## frm-1, Moesin/ezrin/radixin homolog 1 in Caenorhabditis elegans

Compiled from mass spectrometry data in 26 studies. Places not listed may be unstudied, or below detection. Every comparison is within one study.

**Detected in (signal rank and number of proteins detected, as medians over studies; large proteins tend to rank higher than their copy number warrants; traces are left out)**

young adult  rank 330 of 4900 (3 studies, 320 to 750)
whole animal  rank 800 of 4700 (4 studies, 650 to 980)
whole organism  rank 780 of 3800 (7 studies, 270 to 2300)
whole worm  rank 580 of 1400 (1 study)
whole body  rank 1100 of 4900 (6 studies, 590 to 1500)
gonad  rank 920 of 2500 (1 study)
dauer larva  rank 1000 of 3100 (1 study)
embryo  rank 900 of 1900 (1 study)
larva  rank 1300 of 3300 (1 study)
adult worm  rank 1200 of 2100 (1 study)

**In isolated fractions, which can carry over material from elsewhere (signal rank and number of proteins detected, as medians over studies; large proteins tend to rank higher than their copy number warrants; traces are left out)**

whole-animal lysate, soluble fraction  rank 540 of 4000 (1 study)
whole animal, insoluble fraction  rank 740 of 3900 (1 study)
whole animal, polysomes  rank 870 of 2900 (1 study)

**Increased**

adult day 10 vs adult day 1, in single whole adult Caenorhabditis elegans worms: 1.8x (n=10)
adult day 10 vs adult day 5, in single whole adult Caenorhabditis elegans worms: 1.5x (n=10)

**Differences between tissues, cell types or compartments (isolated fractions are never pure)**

gonad vs intestine, single-worm tissue, in Caenorhabditis elegans: 17x higher (n=6)
gonad vs intestine, tissue pooled from five worms, in Caenorhabditis elegans: 8.5x higher (n=4)
gonad vs intestine, in Caenorhabditis elegans: 15x higher (n=3)